ABHD14A Protein ABHD14A in Homo sapiens

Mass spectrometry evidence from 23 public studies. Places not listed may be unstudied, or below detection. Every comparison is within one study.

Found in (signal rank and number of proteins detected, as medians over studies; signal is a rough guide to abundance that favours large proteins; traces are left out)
* cerebrospinal fluid — #790 of 1500 (4 studies, 520 to 970)
* telencephalic organoids — #3600 of 5900 (1 study)
* COR-L24 cells — #5300 of 8500 (1 study)
* TT cells — #5600 of 8100 (1 study)
* D283 Med cells — #6300 of 9600 (1 study)
* Merkel cell carcinoma xenograft tumor (Homo sapiens with Mus musculus) — #6900 of 11000 (1 study)

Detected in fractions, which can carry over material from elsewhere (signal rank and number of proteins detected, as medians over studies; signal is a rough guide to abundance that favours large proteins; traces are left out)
* cerebrospinal fluid, bead-enriched fraction — #420 of 1500 (1 study)
* iPSC-derived astrocytes, culture medium — #790 of 3100 (1 study)
* colorectal cancer organoids, culture medium — #1000 of 3700 (1 study)

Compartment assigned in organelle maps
* golgi apparatus (UniProt gives cytoplasm and membrane) — SGBS adipocytes

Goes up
* microsatellite stable colorectal cancer vs healthy colon, in newly synthesized secreted proteins in culture medium of patient-derived colon organoids: 13× (n=3)
* LYN knockout vs wild type, in secreted proteins in serum-free conditioned medium of human HS-5 bone marrow stromal cells: quantified only in LYN KO (n=3)
* 10 mM FAC vs untreated, in human Huh7 hepatoma cells: 2.7× (n=4)
* 10 mM FAC with copper vs untreated, in human Huh7 hepatoma cells: 2.5× (n=4)
* day 7 of differentiation vs day 0 iPSCs, in human Ff-I01 iPSCs differentiated into hepatocyte-like cells in 2D culture: 2.2× (n=3)
* day 9 of differentiation vs day 0 iPSCs, in human Ff-I01 iPSCs differentiated into hepatocyte-like cells in 2D culture: 2.3× (n=3)
* PLXNB2 siRNA knockdown vs control siRNA, both as clusters, in human MDA-MB-231 breast cancer cells: 2× (n=3)
* EZH2 inhibitor vs DMSO, in human OCI-Ly18 diffuse large B cell lymphoma cells: 3.6× (n=4)
* DOT1L inhibitor plus EZH2 inhibitor vs DMSO, in human OCI-Ly18 diffuse large B cell lymphoma cells: 3.1× (n=4)
* EZH2 inhibitor vs DMSO, in human OCI-Ly8 diffuse large B cell lymphoma cells: 1.9× (n=4)
* DOT1L inhibitor plus EZH2 inhibitor vs DMSO, in human OCI-Ly8 diffuse large B cell lymphoma cells: 2.1× (n=4)
* EZH2 inhibitor vs DMSO, in human SU-DHL-6 diffuse large B cell lymphoma cells: 2× (n=4)
* DOT1L inhibitor plus EZH2 inhibitor vs DMSO, in human SU-DHL-6 diffuse large B cell lymphoma cells: 2.4× (n=4)
* day 90 vs day 60, in intact dorsal forebrain-enriched telencephalic organoids grown from human H9 embryonic stem cells: 1.4× (n=3)

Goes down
* narciclasine (24 h) vs DMSO, in human HMC3 microglial cells: 1.7× (n=3)
* Torin2 (24 h) vs DMSO, in human HMC3 microglial cells: 1.8× (n=3)
* compound T (48 h) vs DMSO, in human LNCaP cells: 1.7× (n=3)
* palbociclib (7 days) vs DMSO, in serum-free culture medium of human MDA-MB-231 breast cancer cells: 1.5× (n=3)
* WEHI-092 (6 h) vs DMSO, in human MDA-MB-231 breast cancer cells: 2× (n=5)

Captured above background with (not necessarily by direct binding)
* nanoparticle set B enrichment vs no nanoparticles, in human cerebrospinal fluid peptides in the flow-through of mixed-mode anion exchange glycopeptide enrichment: 5.6× (n=2)

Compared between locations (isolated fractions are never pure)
* MoVes vs small EVs, in extracellular vesicles from human MDA-MB-231 breast cancer cells: 2.1× higher (n=3)